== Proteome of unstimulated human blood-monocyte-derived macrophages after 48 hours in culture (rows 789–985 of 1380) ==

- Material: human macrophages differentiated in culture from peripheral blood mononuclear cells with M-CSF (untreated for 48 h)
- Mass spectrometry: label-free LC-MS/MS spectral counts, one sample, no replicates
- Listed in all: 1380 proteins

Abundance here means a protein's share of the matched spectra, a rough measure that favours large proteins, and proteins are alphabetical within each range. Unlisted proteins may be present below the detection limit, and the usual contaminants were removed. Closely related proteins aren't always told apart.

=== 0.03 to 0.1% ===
Gene name,Accession,Protein name
ADSS2,P30520,Adenylosuccinate synthetase isozyme 2
AGK,Q53H12,"Acylglycerol kinase, mitochondrial"
AHCYL1,O43865,S-adenosylhomocysteine hydrolase-like protein 1
AIMP1,Q12904,Aminoacyl tRNA synthase complex-interacting multifunctional protein 1
AIP,O00170,AH receptor-interacting protein
AKR7A2,O43488,Aflatoxin B1 aldehyde reductase member 2
ALCAM,Q13740,CD166 antigen
ALDH3B1,P43353,Aldehyde dehydrogenase family 3 member B1
AMPD2,Q01433,AMP deaminase 2
ANP32A,P39687,Acidic leucine-rich nuclear phosphoprotein 32 family member A
APOL2,Q9BQE5,Apolipoprotein L2
ARL8A,Q96BM9,ADP-ribosylation factor-like protein 8A
ARPC3,O15145,Actin-related protein 2/3 complex subunit 3
ASAP1,Q9ULH1,"Arf-GAP with SH3 domain, ANK repeat and PH domain-containing protein 1"
ATG7,O95352,Ubiquitin-like modifier-activating enzyme ATG7
ATP1B3,P54709,Sodium/potassium-transporting ATPase subunit beta-3
ATP5F1C,P36542,"ATP synthase F(1) complex subunit gamma, mitochondrial"
ATP5PO,P48047,"ATP synthase peripheral stalk subunit OSCP, mitochondrial"
BID,P55957,BH3-interacting domain death agonist
BLMH,Q13867,Bleomycin hydrolase
BSG,P35613,Basigin
C3,P01024,Complement C3
CACYBP,Q9HB71,Calcyclin-binding protein
CAPN2,P17655,Calpain-2 catalytic subunit
CBX3,Q13185,Chromobox protein homolog 3
CCAR2,Q8N163,Cell cycle and apoptosis regulator protein 2
CDK5RAP3,Q96JB5,CDK5 regulatory subunit-associated protein 3
CHMP4B,Q9H444,Charged multivesicular body protein 4b
CNN2,Q99439,Calponin-2
COMT,P21964,Catechol O-methyltransferase
COPE,O14579,Coatomer subunit epsilon
COPZ1,P61923,Coatomer subunit zeta-1
CPVL,Q9H3G5,Probable serine carboxypeptidase CPVL
CRABP2,P29373,Cellular retinoic acid-binding protein 2
CRYL1,Q9Y2S2,Lambda-crystallin homolog
CTSH,P09668,Pro-cathepsin H
CTSZ,Q9UBR2,Cathepsin Z
DAB2,P98082,Disabled homolog 2
DENND4C,Q5VZ89,DENN domain-containing protein 4C
DHX15,O43143,ATP-dependent RNA helicase DHX15
DNAJA1,P31689,DnaJ homolog subfamily A member 1
DNAJB11,Q9UBS4,DnaJ homolog subfamily B member 11
DOCK8,Q8NF50,Dedicator of cytokinesis protein 8
DOK3,Q7L591,Docking protein 3
DOP1B,Q9Y3R5,Protein DOP1B
DSTN,P60981,Destrin
DUSP23,Q9BVJ7,Dual specificity protein phosphatase 23
DUSP3,P51452,Dual specificity protein phosphatase 3
ECHS1,P30084,"Enoyl-CoA hydratase, mitochondrial"
ECI1,P42126,"Enoyl-CoA delta isomerase 1, mitochondrial"
EIF3B,P55884,Eukaryotic translation initiation factor 3 subunit B
EIF3H,O15372,Eukaryotic translation initiation factor 3 subunit H
EIF3I,Q13347,Eukaryotic translation initiation factor 3 subunit I
EIF3M,Q7L2H7,Eukaryotic translation initiation factor 3 subunit M
EML4,Q9HC35,Echinoderm microtubule-associated protein-like 4
ENSA,O43768,Alpha-endosulfine
FAM120A,Q9NZB2,Constitutive coactivator of PPAR-gamma-like protein 1
FNBP1,Q96RU3,Formin-binding protein 1
FSCN1,Q16658,Fascin
GALK1,P51570,Galactokinase
GBP2,P32456,Guanylate-binding protein 2
GCA,P28676,Grancalcin
GDI1,P31150,Rab GDP dissociation inhibitor alpha
GGH,Q92820,Gamma-glutamyl hydrolase
GLG1,Q92896,Golgi apparatus protein 1
GLIPR2,Q9H4G4,Golgi-associated plant pathogenesis-related protein 1
GOT1,P17174,"Aspartate aminotransferase, cytoplasmic"
GYG1,P46976,Glycogenin-1
HLA-DRA,P01903,"HLA class II histocompatibility antigen, DR alpha chain"
HMGB1,P09429,High mobility group protein B1
HMOX1,P09601,Heme oxygenase 1
HNMT,P50135,Histamine N-methyltransferase
HNRNPAB,Q99729,Heterogeneous nuclear ribonucleoprotein A/B
HNRNPD,Q14103,Heterogeneous nuclear ribonucleoprotein D0
HNRNPR,O43390,Heterogeneous nuclear ribonucleoprotein R
HPRT1,P00492,Hypoxanthine-guanine phosphoribosyltransferase
HSDL2,Q6YN16,Hydroxysteroid dehydrogenase-like protein 2
HSPE1,P61604,"10 kDa heat shock protein, mitochondrial"
ICAM1,P05362,Intercellular adhesion molecule 1
IFIT1,P09914,Antiviral innate immune response effector IFIT1
IL1RN,P18510,Interleukin-1 receptor antagonist protein
ILF2,Q12905,Interleukin enhancer-binding factor 2
IPO5,O00410,Importin-5
IST1,P53990,IST1 homolog
IVD,P26440,"Isovaleryl-CoA dehydrogenase, mitochondrial"
KCNAB2,Q13303,Voltage-gated potassium channel subunit beta-2
LAMTOR1,Q6IAA8,Ragulator complex protein LAMTOR1
LBR,Q14739,Delta(14)-sterol reductase LBR
LPXN,O60711,Leupaxin
MAPK3,P27361,Mitogen-activated protein kinase 3
MARS1,P56192,"Methionine--tRNA ligase, cytoplasmic"
ME1,P48163,NADP-dependent malic enzyme
MOB1A,Q9H8S9,MOB kinase activator 1A
MOSPD2,Q8NHP6,Motile sperm domain-containing protein 2
MTAP,Q13126,S-methyl-5'-thioadenosine phosphorylase
MTCH2,Q9Y6C9,Mitochondrial carrier homolog 2
MTPN,P58546,Myotrophin
NANS,Q9NR45,N-acetylneuraminate-9-phosphate synthase
NAXE,Q8NCW5,NAD(P)H-hydrate epimerase
NCF1B,A6NI72,Putative neutrophil cytosol factor 1B
NCF4,Q15080,Neutrophil cytosol factor 4
NCLN,Q969V3,BOS complex subunit NCLN
NDRG1,Q92597,Protein NDRG1
NDUFS1,P28331,"NADH-ubiquinone oxidoreductase 75 kDa subunit, mitochondrial"
NONO,Q15233,Non-POU domain-containing octamer-binding protein
NSFL1C,Q9UNZ2,NSFL1 cofactor p47
OSTF1,Q92882,Osteoclast-stimulating factor 1
OXA1L,Q15070,Mitochondrial inner membrane protein OXA1L
PABPC4,Q13310,Polyadenylate-binding protein 4
PAPSS1,O43252,Bifunctional 3'-phosphoadenosine 5'-phosphosulfate synthase 1
PARVB,Q9HBI1,Beta-parvin
PCBD1,P61457,Pterin-4-alpha-carbinolamine dehydratase
PDCD10,Q9BUL8,Programmed cell death protein 10
PFDN2,Q9UHV9,Prefoldin subunit 2
PGRMC2,O15173,Membrane-associated progesterone receptor component 2
PLBD1,Q6P4A8,Phospholipase B-like 1
PLXND1,Q9Y4D7,Plexin-D1
PPID,Q08752,Peptidyl-prolyl cis-trans isomerase D
PPP2CB,P62714,Serine/threonine-protein phosphatase 2A catalytic subunit beta isoform
PRDX4,Q13162,Peroxiredoxin-4
PRPF8,Q6P2Q9,Pre-mRNA-processing-splicing factor 8
PSMB8,P28062,Proteasome subunit beta type-8
PSMB9,P28065,Proteasome subunit beta type-9
PSMD14,O00487,26S proteasome non-ATPase regulatory subunit 14
PSMD4,P55036,26S proteasome non-ATPase regulatory subunit 4
PTGES2,Q9H7Z7,Prostaglandin E synthase 2
PTGES3,Q15185,Prostaglandin E synthase 3
PTPN12,Q05209,Tyrosine-protein phosphatase non-receptor type 12
PTRHD1,Q6GMV3,Putative peptidyl-tRNA hydrolase PTRHD1
RAB31,Q13636,Ras-related protein Rab-31
RAB8A,P61006,Ras-related protein Rab-8A
RALA,P11233,Ras-related protein Ral-A
RALY,Q9UKM9,RNA-binding protein Raly
RDH11,Q8TC12,Retinol dehydrogenase 11
RECQL,P46063,ATP-dependent DNA helicase Q1
RHOG,P84095,Rho-related GTP-binding protein RhoG
RPL13,P26373,Large ribosomal subunit protein eL13
RPL18,Q07020,Large ribosomal subunit protein eL18
RPL23,P62829,Large ribosomal subunit protein uL14
RPL26L1,Q9UNX3,Ribosomal protein uL24-like
RPL7A,P62424,Large ribosomal subunit protein eL8
RPS10,P46783,Small ribosomal subunit protein eS10
RPS13,P62277,Small ribosomal subunit protein uS15
RPS15A,P62244,Small ribosomal subunit protein uS8
RPS16,P62249,Small ribosomal subunit protein uS9
RPS2,P15880,Small ribosomal subunit protein uS5
RPS21,P63220,Small ribosomal subunit protein eS21
RPS6,P62753,Small ribosomal subunit protein eS6
RPS8,P62241,Small ribosomal subunit protein eS8
RRAS,P10301,Ras-related protein R-Ras
RSU1,Q15404,Ras suppressor protein 1
SAMM50,Q9Y512,Sorting and assembly machinery component 50 homolog
SCFD1,Q8WVM8,Sec1 family domain-containing protein 1
SDCBP,O00560,Syntenin-1
SEPTIN11,Q9NVA2,Septin-11
SERBP1,Q8NC51,SERPINE1 mRNA-binding protein 1
SERPINB2,P05120,Plasminogen activator inhibitor 2
SERPINH1,P50454,Serpin H1
SET,Q01105,Protein SET
SIRPA,P78324,Tyrosine-protein phosphatase non-receptor type substrate 1
SLIRP,Q9GZT3,"SRA stem-loop-interacting RNA-binding protein, mitochondrial"
SMS,P52788,Spermine synthase
SNRNP200,O75643,U5 small nuclear ribonucleoprotein 200 kDa helicase
SNRPD2,P62316,Small nuclear ribonucleoprotein Sm D2
SNX9,Q9Y5X1,Sorting nexin-9
SPR,P35270,Sepiapterin reductase
SSBP1,Q04837,"Single-stranded DNA-binding protein, mitochondrial"
SSR4,P51571,Translocon-associated protein subunit delta
STOM,P27105,Stomatin
STT3A,P46977,Dolichyl-diphosphooligosaccharide--protein glycosyltransferase subunit STT3A
STX4,Q12846,Syntaxin-4
STX7,O15400,Syntaxin-7
SUCLG1,P53597,"Succinate--CoA ligase [ADP/GDP-forming] subunit alpha, mitochondrial"
SYK,P43405,Tyrosine-protein kinase SYK
TARDBP,Q13148,TAR DNA-binding protein 43
TBCA,O75347,Tubulin-specific chaperone A
TECR,Q9NZ01,Very-long-chain enoyl-CoA reductase
TMED2,Q15363,Transmembrane emp24 domain-containing protein 2
TMED9,Q9BVK6,Transmembrane emp24 domain-containing protein 9
TMX3,Q96JJ7,Protein disulfide-isomerase TMX3
TOMM70,O94826,Mitochondrial import receptor subunit TOM70
TPM3,P06753,Tropomyosin alpha-3 chain
TRIM28,Q13263,Transcription intermediary factor 1-beta
TSN,Q15631,Translin
TXN,P10599,Thioredoxin
TXNDC12,O95881,Thioredoxin domain-containing protein 12
TXNDC5,Q8NBS9,Thioredoxin domain-containing protein 5
UBAP2L,Q14157,Ubiquitin-associated protein 2-like
UBE2L3,P68036,Ubiquitin-conjugating enzyme E2 L3
UBE2N,P61088,Ubiquitin-conjugating enzyme E2 N
UQCRFS1,P47985,"Cytochrome b-c1 complex subunit Rieske, mitochondrial"
VAMP3,Q15836,Vesicle-associated membrane protein 3
VAMP8,Q9BV40,Vesicle-associated membrane protein 8
VPS18,Q9P253,Vacuolar protein sorting-associated protein 18 homolog
VPS4B,O75351,Vacuolar protein sorting-associated protein 4B
WDFY4,Q6ZS81,WD repeat- and FYVE domain-containing protein 4
YTHDF3,Q7Z739,YTH domain-containing family protein 3